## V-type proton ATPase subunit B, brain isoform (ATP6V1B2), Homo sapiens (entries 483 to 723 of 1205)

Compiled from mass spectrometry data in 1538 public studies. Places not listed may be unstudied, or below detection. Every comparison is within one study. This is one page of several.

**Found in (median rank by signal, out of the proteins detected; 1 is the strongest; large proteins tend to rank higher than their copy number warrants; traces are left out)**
IGROV1 cells — no. 1000 of 5200 (1 study)
IMR-32 cells — no. 790 of 3200 (1 study)
HepG2 cells — no. 1100 of 5800 (21 studies, middle half 810 to 1200)
KG-1 cells — no. 1100 of 6000 (1 study)
HGEK-16 gingival keratinocytes (Homo sapiens with Aggregatibacter aphrophilus) — no. 810 of 3300 (1 study)
T47D cells — no. 920 of 4300 (8 studies, middle half 770 to 1100)
foreskin fibroblasts — no. 780 of 3000 (3 studies, 670 to 950)
MOLT-4 cells — no. 1100 of 5600 (2 studies, 610 to 1500)
patient-derived tumoroids — no. 1200 of 6600 (1 study)
SK-N-SH cells (Homo sapiens with Japanese encephalitis virus) — no. 810 of 3200 (1 study)
bone marrow mesenchymal progenitor cells — no. 840 of 3500 (1 study)
SK-N-SH cells (Homo sapiens with West Nile virus) — no. 810 of 3200 (1 study)
neural stem cells — no. 1300 of 8400 (2 studies, 1100 to 1500)
DLD-1 cells — no. 930 of 4200 (8 studies, middle half 800 to 1100)
hematopoietic stem cells — no. 850 of 3500 (1 study)
NCI-H2030 cells — no. 1100 of 5600 (2 studies, 740 to 1400)
H1299 cells — no. 1200 of 7300 (3 studies, 840 to 2300)
tonsil — no. 870 of 3600 (2 studies, 760 to 980)
HGEK-16 gingival keratinocytes (Homo sapiens with Aggregatibacter actinomycetemcomitans) — no. 830 of 3300 (1 study)
patient-derived glioblastoma cells — no. 920 of 4100 (1 study)
MDA-MB-435 cells — no. 650 of 2000 (1 study)
DU145 cells — no. 1100 of 6200 (2 studies, 750 to 1500)
maternal-fetal contact region — no. 500 of 1200 (1 study)
pancreas — no. 870 of 3600 (6 studies, 500 to 1200)
OECM-1 cells — no. 1200 of 6700 (1 study)
lung alveoli — no. 600 of 1700 (1 study)
right atrium — no. 1100 of 5200 (2 studies, 1000 to 1100)
OKF6/TERT1 cells — no. 940 of 4100 (1 study)
N/TERT keratinocytes — no. 1000 of 4700 (1 study)
ocular surface — no. 580 of 1600 (1 study)
bone marrow reticulocytes — no. 610 of 1700 (1 study)
memory T cells — no. 1100 of 5500 (1 study)
cultured cancer cells — no. 1300 of 8300 (1 study)
MelJuSo cells — no. 1000 of 5000 (2 studies, 790 to 1300)
1BR3-hTERT cells — no. 1300 of 7400 (1 study)
liver spheroids — no. 1100 of 5900 (1 study)
HAP1 cells — no. 1200 of 7100 (11 studies, middle half 1200 to 1400)
glomerulus — no. 600 of 1700 (4 studies, 480 to 940)
RMG-1 cells — no. 740 of 2500 (1 study)
prostate — no. 740 of 2500 (3 studies, 620 to 1400)
colon cancer cells — no. 1200 of 6100 (1 study)
A431/CCKBR cells — no. 880 of 3500 (1 study)
testis — no. 1100 of 5700 (1 study)
HEK293T cells — no. 1000 of 4900 (49 studies, middle half 820 to 1200)
U2OS cells — no. 1100 of 5400 (17 studies, middle half 860 to 1300)
SD-1 cells — no. 1100 of 5700 (1 study)
articular chondrocytes — no. 1300 of 7200 (1 study)
skull — no. 970 of 4200 (2 studies, 850 to 1100)
gastric cancer cell lines — no. 1300 of 7500 (1 study)
naive B cells — no. 860 of 3300 (2 studies, 780 to 930)
C-28/I2 cells — no. 920 of 3800 (1 study)
dermal interstitial fluid — no. 540 of 1300 (1 study)
SeAx cells — no. 880 of 3500 (1 study)
NT2 cells — no. 1200 of 6100 (2 studies, 1100 to 1200)
A549-hACE2 cells — no. 1200 of 6700 (1 study)
myotubes — no. 760 of 2500 (3 studies, 750 to 790)
HGEK-16 gingival keratinocytes (Homo sapiens with Aggregatibacter aphrophilus with Aggregatibacter actinomycetemcomitans) — no. 880 of 3300 (1 study)
HT-29 cells — no. 1300 of 7500 (5 studies, 1100 to 3300)
esophagus — no. 890 of 3400 (5 studies, 860 to 1200)
HCT116 cells — no. 1100 of 5600 (30 studies, middle half 1000 to 1300)
DAOY cells — no. 1200 of 5900 (2 studies, 1100 to 1200)
embryoid bodies — no. 1300 of 7200 (1 study)
A549-hACE2 cells (Homo sapiens with Severe acute respiratory syndrome coronavirus 2) — no. 1300 of 6700 (1 study)
JeKo-1 cells — no. 1100 of 5500 (1 study)
RCC4 cells — no. 1200 of 6300 (1 study)
A549 cells — no. 1200 of 6200 (29 studies, middle half 900 to 1500)
OVCAR-3 cells — no. 1300 of 7300 (3 studies, 1200 to 1400)
MCF10A cells — no. 1000 of 4500 (10 studies, middle half 840 to 1400)
PC-3 cells — no. 1200 of 5800 (10 studies, middle half 950 to 1200)
A549 cells (Homo sapiens with Influenza B virus) — no. 1100 of 5300 (1 study)
SUM159PT cells — no. 1100 of 5600 (5 studies, 680 to 3700)
hCMEC/D3 cells — no. 1100 of 5500 (2 studies, 600 to 1700)
AC16 cells (Homo sapiens with Severe acute respiratory syndrome coronavirus 2) — no. 1000 of 4400 (1 study)
left atrium — no. 1100 of 5300 (1 study)
dermal lymphatic endothelial cells — no. 1100 of 4600 (1 study)
endometrium — no. 970 of 4000 (1 study)
neural progenitor cells — no. 1300 of 6500 (4 studies, 560 to 1700)
exocrine pancreas — no. 1200 of 5800 (2 studies, 1100 to 1300)
2102Ep cells — no. 880 of 3200 (1 study)
trigeminal ganglion — no. 740 of 2300 (1 study)
LS180 cells — no. 1600 of 11000 (1 study)
thrombus — no. 660 of 1800 (2 studies, 630 to 680)
fibroblastic foci — no. 700 of 2000 (2 studies, 670 to 730)
prostate cancer cells — no. 1400 of 8400 (2 studies, 870 to 2000)
ovarian clear cell carcinoma cells — no. 1200 of 6100 (1 study)
exocrine pancreas parenchyma — no. 780 of 2500 (1 study)
intestine — no. 760 of 2400 (2 studies, 190 to 1300)
MCF7-TR cells — no. 880 of 3100 (1 study)
naive T cells — no. 1200 of 5400 (1 study)
medial ganglionic eminence — no. 440 of 760 (1 study)
CD4+CCR6+ T cells — no. 1100 of 5000 (1 study)
keratinocytes — no. 1000 of 4100 (6 studies, 390 to 1500)
epiretinal membrane — no. 540 of 1200 (1 study)
hepatic progenitor cells — no. 920 of 3400 (1 study)
bladder cancer cell lines — no. 1100 of 4900 (1 study)
nasal epithelium ALI culture (Homo sapiens with Severe acute respiratory syndrome coronavirus 2) — no. 1000 of 4300 (1 study)
neural stem cell spheroids — no. 820 of 2600 (1 study)
HGEK-16 gingival keratinocytes — no. 880 of 3100 (1 study)
iPS cells — no. 920 of 3400 (5 studies, 760 to 1300)
fibroblasts (Homo sapiens with Murine respirovirus) — no. 1400 of 7300 (1 study)
leukocytes — no. 470 of 880 (1 study)
HK-2 cells (Homo sapiens with Severe acute respiratory syndrome coronavirus 2) — no. 1100 of 4300 (1 study)
embryo — no. 550 of 1200 (1 study)
A375 cells — no. 1200 of 5600 (14 studies, middle half 1100 to 1400)
fibroblasts (Homo sapiens with Human betaherpesvirus 5) — no. 1300 of 6900 (1 study)
nasal epithelium ALI culture — no. 1100 of 4300 (1 study)
KM12C cells — no. 1300 of 6800 (1 study)
distal colon — no. 640 of 1600 (1 study)
CD4+ T cells — no. 1400 of 7700 (3 studies, 940 to 1400)
HK-2 cells — no. 1100 of 4600 (2 studies, 870 to 1300)
heart left ventricle — no. 1200 of 5500 (3 studies, 1200 to 1600)
stem cell-derived islets — no. 1100 of 4700 (1 study)
A549 cells (Homo sapiens with Human adenovirus C serotype 5) — no. 1200 of 5600 (1 study)
cardiac fibroblasts — no. 920 of 3200 (2 studies, 840 to 1000)
Caco-2 cells — no. 1100 of 4900 (6 studies, 700 to 2400)
BT40 cells — no. 1100 of 4600 (1 study)
skeletal muscle organoids — no. 500 of 920 (1 study)
fibroblasts — no. 1200 of 5700 (6 studies, 980 to 1600)
sputum — no. 770 of 2200 (2 studies, 680 to 850)
RC-K8 cells — no. 1500 of 7800 (1 study)
SiHa cells (Homo sapiens with Human papillomavirus type 16) — no. 1000 of 3900 (1 study)
iPSC-derived cardiac cells — no. 1400 of 6800 (1 study)
SU.86.86 cells — no. 1500 of 7900 (1 study)
HFE cells — no. 680 of 1700 (1 study)
H441 cells — no. 1400 of 7600 (3 studies, 1300 to 1600)
bile duct — no. 1100 of 4600 (1 study)
thymus — no. 920 of 3100 (1 study)
LNCaP-abl cells — no. 720 of 1900 (1 study)
kidney organoids — no. 1000 of 3800 (2 studies, 950 to 1100)
HMC3 cells — no. 1500 of 8100 (2 studies, 620 to 2400)
SEM cells — no. 1500 of 8100 (1 study)
semen — no. 710 of 1800 (1 study)
terminal ileum — no. 660 of 1500 (1 study)
MDA-MB-468 cells — no. 1300 of 5600 (5 studies, 650 to 3900)
ileum — no. 1000 of 3500 (1 study)
HUVEC-CS cells — no. 1300 of 5900 (1 study)
proximal colon — no. 660 of 1600 (1 study)
breast — no. 1100 of 4200 (4 studies, 640 to 1600)
intracellular in epithelial cells (Pseudomonas aeruginosa with Homo sapiens) — no. 1100 of 4200 (1 study)
iPSC-derived midbrain progenitor cells — no. 1400 of 6700 (1 study)
CHP-212 cells — no. 740 of 1900 (1 study)
NUGC cells — no. 810 of 2200 (1 study)
endometrial organoids — no. 550 of 1100 (1 study)
NUGC-4 cells — no. 820 of 2300 (1 study)
hepatocyte spheroids — no. 960 of 3200 (3 studies, 810 to 1400)
placental villi — no. 970 of 3200 (1 study)
bone marrow stromal cells — no. 910 of 2800 (2 studies, 560 to 1300)
pluripotent stem cells — no. 1300 of 5600 (1 study)
colon organoids — no. 990 of 3300 (3 studies, 860 to 1200)
NCI-H1650 cells — no. 1000 of 3300 (1 study)
placental villi (Homo sapiens with Zika virus) — no. 980 of 3200 (1 study)
giant cell tumor of bone cells — no. 1400 of 7000 (1 study)
NCI-H23 cells — no. 1300 of 5400 (2 studies, 870 to 1700)
Huh7 xenograft tumor (Homo sapiens with Mus musculus) — no. 1100 of 4400 (1 study)
chronic lymphocytic leukemia cells — no. 1100 of 3800 (3 studies, 750 to 1200)
HMEC-1 cells — no. 1000 of 3300 (1 study)
HEK293T cells (Homo sapiens with Human immunodeficiency virus 2) — no. 490 of 810 (1 study)
skin tumor — no. 1400 of 6500 (1 study)
HSMM-C3 cells — no. 1100 of 4100 (1 study)
A-498 cells — no. 1500 of 7400 (1 study)
NCI-H1975 cells — no. 1300 of 5500 (2 studies, 1000 to 1500)
placenta — no. 700 of 1600 (3 studies, 540 to 810)
Huh7 cells (Homo sapiens with Severe acute respiratory syndrome coronavirus 2) — no. 1300 of 5900 (2 studies, 1100 to 1500)
RPMI-8226 cells — no. 1400 of 6200 (2 studies, 1300 to 1400)
subcutaneous adipose tissue — no. 1100 of 3900 (3 studies, 920 to 1500)
MDA-MB-436 cells — no. 710 of 1600 (1 study)
tumor pericytes — no. 1300 of 5600 (1 study)
HCCLM3 cells — no. 1400 of 5800 (1 study)
HepAD38 cells — no. 1200 of 4400 (1 study)
SKOV3-IP1 cells — no. 1400 of 6300 (1 study)
mural thrombus — no. 740 of 1700 (1 study)
carotid atherosclerotic plaque — no. 980 of 3000 (2 studies, 640 to 1300)
MDA-MB-231 cells — no. 1200 of 4500 (37 studies, middle half 950 to 1400)
drain fluid — no. 690 of 1500 (1 study)
differentiated SH-SY5Y cells — no. 660 of 1300 (1 study)
osteosarcoma cells — no. 1500 of 7100 (1 study)
cytotrophoblast progenitor cells — no. 970 of 2900 (1 study)
gastric tumor tissue — no. 690 of 1500 (1 study)
primary hepatocytes — no. 1300 of 4900 (3 studies, 1100 to 1500)
mesangial cells — no. 1500 of 6800 (1 study)
mitral valve — no. 980 of 3000 (1 study)
H460 cells — no. 1200 of 4800 (2 studies, 940 to 1600)
C3A cells — no. 1100 of 3400 (1 study)
SNU-475 cells — no. 580 of 1000 (1 study)
thoracic aorta — no. 1500 of 6800 (1 study)
pancreatic ductal adenocarcinoma cells — no. 690 of 1400 (1 study)
liver — no. 1200 of 4700 (21 studies, middle half 1100 to 1400)
pancreatic stroma — no. 820 of 2000 (1 study)
BT-474 cells — no. 1400 of 5800 (4 studies, 950 to 3500)
blood platelets — no. 810 of 1900 (3 studies, 800 to 1000)
activated CD4+ T cells — no. 1100 of 3400 (1 study)
synovial membrane — no. 1500 of 7000 (1 study)
nasal secretions — no. 690 of 1400 (1 study)
iPSC-derived cardioids — no. 1200 of 4600 (1 study)
HPDE cells — no. 930 of 2500 (1 study)
EBC-1 cells — no. 1300 of 5000 (2 studies, 1200 to 1500)
mature scar — no. 700 of 1400 (1 study)
podocytes — no. 960 of 2700 (2 studies, 780 to 1100)
AGS cells — no. 1400 of 5300 (3 studies, 700 to 1500)
ChiPS4 cells — no. 1200 of 3900 (1 study)
A375R cells — no. 1400 of 5600 (1 study)
dental pulp — no. 550 of 870 (1 study)
JJN-3 cells — no. 1700 of 8400 (1 study)
umbilical cord blood — no. 880 of 2200 (1 study)
1411H cells — no. 860 of 2100 (1 study)
Calu-3 cells (Homo sapiens with Severe acute respiratory syndrome coronavirus 2) — no. 1600 of 7400 (4 studies, 1200 to 2100)
conventional CD4+ T cells — no. 1000 of 3000 (1 study)
tumor interstitial fluid — no. 900 of 2200 (1 study)
visceral adipose tissue — no. 920 of 2400 (2 studies, 810 to 1000)
sperm — no. 970 of 2600 (9 studies, middle half 690 to 1100)
B cells — no. 1000 of 2900 (3 studies, 880 to 1700)
SW48 cells — no. 1100 of 3400 (1 study)
iPSC-derived cardiomyocytes — no. 1300 of 4600 (8 studies, middle half 960 to 1600)
upper respiratory tract swabs (Homo sapiens with Severe acute respiratory syndrome coronavirus 2) — no. 670 of 1200 (1 study)
SU-DIPGXIII cells — no. 980 of 2600 (1 study)
regulatory T cells — no. 1100 of 3100 (1 study)
frontal lobe — no. 1000 of 3000 (1 study)
A431 cells — no. 1500 of 6200 (4 studies, 1100 to 1900)
SNU-C5 cells (Homo sapiens with Escherichia coli) — no. 1800 of 9100 (1 study)
ACH-3P cells — no. 980 of 2600 (1 study)
SK-HEP-1 cells — no. 1200 of 3600 (1 study)
T-ALL cells — no. 1700 of 7500 (1 study)
RH36 cells — no. 1300 of 4300 (1 study)
cardiac microtissue — no. 1100 of 3300 (1 study)
Hep3B2.1-7 cells — no. 1600 of 6600 (1 study)
metastatic pancreatic ductal adenocarcinoma tumor — no. 1600 of 7000 (1 study)
KGN cells — no. 1200 of 4100 (3 studies, 890 to 1300)
PEO1 cells — no. 1600 of 6300 (1 study)
colon submucosa/wall — no. 1100 of 3000 (1 study)
KM12 cells — no. 1500 of 5500 (2 studies, 1200 to 1700)
NCI-H838 cells — no. 1100 of 3100 (1 study)
HMy2.C1R cells — no. 1700 of 7700 (1 study)
HaCaT cells — no. 1100 of 3200 (8 studies, middle half 920 to 1300)
adipose-derived stem cells — no. 1100 of 3100 (1 study)
blood — no. 1200 of 3400 (1 study)
ES-2 cells — no. 1400 of 4800 (1 study)
UM-UC-3 cells — no. 1300 of 4100 (2 studies, 880 to 1700)
HEK293T cells (Homo sapiens with Human immunodeficiency virus 1) — no. 600 of 890 (1 study)
ERα-CALUX cells — no. 1400 of 4700 (1 study)
A549 cells (Homo sapiens with Severe acute respiratory syndrome coronavirus 2) — no. 1300 of 4100 (4 studies, 950 to 1600)
CD3+ T cells — no. 1100 of 3100 (1 study)